**Discs large homolog 1-like protein (dlg1l), Danio rerio**

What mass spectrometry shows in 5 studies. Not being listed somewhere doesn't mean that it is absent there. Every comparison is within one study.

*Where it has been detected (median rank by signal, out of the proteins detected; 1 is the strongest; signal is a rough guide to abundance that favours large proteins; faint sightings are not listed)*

* brain — rank 86 of 800 (1 study)
* retina — rank 240 of 1300 (1 study)
* liver — rank 2300 of 5200 (1 study)
* larval trunk — rank 3800 of 5700 (1 study)
* larva — rank 4100 of 6000 (1 study)